# 5578608 – Caspar in Aedes aegypti

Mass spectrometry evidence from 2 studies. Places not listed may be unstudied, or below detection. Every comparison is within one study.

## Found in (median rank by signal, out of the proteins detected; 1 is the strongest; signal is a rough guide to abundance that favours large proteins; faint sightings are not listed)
- Aag-2 cells [rank 640 of 1400 (1 study)]
- Aag-2 cells (Aedes aegypti with Chikungunya virus) [rank 640 of 1300 (1 study)]
- testis (Aedes aegypti with Wolbachia pipientis) [rank 970 of 2400 (1 study)]

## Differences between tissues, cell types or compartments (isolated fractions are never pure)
- Aedes aegypti; early embryo vs testis: 7.9-fold lower (n=3)